BMY1 – Beta-amylase Tri a 17, Triticum aestivum

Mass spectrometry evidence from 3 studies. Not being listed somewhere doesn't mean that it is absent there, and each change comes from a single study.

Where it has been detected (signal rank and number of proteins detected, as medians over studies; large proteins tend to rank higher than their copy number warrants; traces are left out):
leaf	no. 1300 of 4100 (1 study)
root	no. 3500 of 6100 (1 study)

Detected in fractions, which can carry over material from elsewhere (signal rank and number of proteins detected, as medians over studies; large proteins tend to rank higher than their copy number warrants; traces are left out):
grain flour, salt-soluble albumin and globulin extract	no. 22 of 180 (1 study)

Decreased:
drought (20% PEG-6000, 8 days) vs control [leaves of hydroponically grown wheat seedlings (cultivar Leningradskaya 6)]: 1.4-fold (n=3)